## TOS1, Probable circularly permuted 1,3-beta-glucanase TOS1, Saccharomyces cerevisiae [P38288]

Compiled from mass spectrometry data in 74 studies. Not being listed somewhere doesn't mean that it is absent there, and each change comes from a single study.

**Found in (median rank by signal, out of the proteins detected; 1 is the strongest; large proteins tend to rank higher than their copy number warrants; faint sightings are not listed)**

- colonies: rank 400 of 2500 (1 study)
- cultured cells: rank 1200 of 3200 (66 studies, middle half 850 to 1400)

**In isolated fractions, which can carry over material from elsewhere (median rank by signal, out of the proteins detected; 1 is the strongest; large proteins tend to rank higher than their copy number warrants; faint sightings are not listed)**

- cultured cells, 6,000 g pellet: rank 280 of 4000 (1 study)
- cultured cells, 12,000 g pellet: rank 450 of 3600 (1 study)
- cultured cells, 1,000 g pellet: rank 520 of 3900 (1 study)
- cultured cells, 3,000 g pellet: rank 520 of 3900 (1 study)
- cultured cells, vacuoles: rank 440 of 2100 (1 study)
- cultured cells, 24,000 g pellet: rank 660 of 3400 (1 study)
- cultured cells, nucleus: rank 690 of 3400 (1 study)
- cultured cells, mitochondria: rank 740 of 3000 (1 study)
- cultured cells, chromatin: rank 980 of 4000 (1 study)

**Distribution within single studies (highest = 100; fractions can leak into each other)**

- fractions of cultured cells: ER membranes, Rtn1 immunoisolation 100, whole 75, carbonate-washed membranes 53, crude membranes 37
- fractions of cultured cells: 50 kDa filter retentate 100, 100 kDa filter retentate 38, 30 kDa filter retentate 18
- fractions of cultured cells: 6,000 g pellet 100, 3,000 g pellet 63, 1,000 g pellet 58, 12,000 g pellet 45, down to cytosol 1

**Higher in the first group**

- wild-type Saccharomyces cerevisiae cells grown in SCD medium; tunicamycin (4 h) vs untreated: 3.2x (n=4)
- wild-type Saccharomyces cerevisiae cells grown in SCD medium; tunicamycin (2 h) vs untreated: 2.1x (n=4)
- wild-type Saccharomyces cerevisiae cells grown in SCD medium; tunicamycin (4 h) vs untreated, in rpn4 deletion cells: 2.6x (n=4)
- Saccharomyces cerevisiae chemostat cultures at dilution rate 0.2 per hour; nitrogen limitation (C/N 30) vs carbon limitation: 2.9x (n=2)
- Saccharomyces cerevisiae chemostat cultures at dilution rate 0.2 per hour; nitrogen limitation (C/N 50) vs carbon limitation: 4.4x (n=2)
- Saccharomyces cerevisiae anchor-away strain cells; 42 °C for 30 min vs 25 °C, Hsf1-depleted Msn2/4-deleted cells: 2.9x (n=3)
- Saccharomyces cerevisiae anchor-away strain cells; Hsf1 depletion with Msn2/Msn4 deletion vs control strain, at 42 °C for 30 min: 1.5x (n=3)
- clarified lysate of Saccharomyces cerevisiae BY4742 cells from log-phase culture; desiccated and rehydrated soluble fraction vs total lysate: 1.6x (n=3)
- whole-cell homogenate of Saccharomyces cerevisiae (strain SSY122) cells grown in SCD medium; 8 mM DTT (2 h) vs untreated: 4x (n=3)
- whole-cell homogenate of Saccharomyces cerevisiae (strain SSY122) cells grown in SCD medium; 2 ug/ml tunicamycin (3 h) vs untreated: 3.7x (n=3)
- haploid Saccharomyces cerevisiae cells grown in SCD medium; prior heat shock vs no heat shock, 1 h glucose starvation: 1.7x (n=4)
- Saccharomyces cerevisiae cells; strain YSy764 vs wild-type BY4741, both in SCG medium: 1.7x (n=3)

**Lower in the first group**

- soluble fraction of Saccharomyces cerevisiae cultures; 37 °C for 30 min then recovery at 25 °C vs 25 °C: 1.7x (n=3)
- chromatin fraction of alpha-factor G1-arrested Saccharomyces cerevisiae cells; Zeocin vs untreated, in wild-type cells: 1.9x (n=3)
- Saccharomyces cerevisiae BY4741 cells; 2 h glycerol at 37°C vs glucose, wild type: 1.6x (n=4)
- baker's yeast cells; FAS2 promoter and 5' UTR swap vs wild type: 2.2x (n=4)

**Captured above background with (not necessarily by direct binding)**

- anti-HA pull-downs from Saccharomyces cerevisiae cell lysates; HA-PUB1 mutant N pull-down vs background control pull-down: 4.4x (n=5)